LGALSL – Galectin, Cavia porcellus

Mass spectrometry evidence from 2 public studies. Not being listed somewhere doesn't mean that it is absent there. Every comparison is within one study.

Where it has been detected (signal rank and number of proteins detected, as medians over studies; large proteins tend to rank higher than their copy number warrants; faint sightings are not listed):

• retina — #1700 of 6600 (1 study)
• choroid — #3300 of 6700 (1 study)
• sclera — #3600 of 6100 (1 study)

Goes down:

• left ventricle free wall of guinea pig hearts; aortic constriction plus isoproterenol heart failure vs sham control: 1.3× (n=4)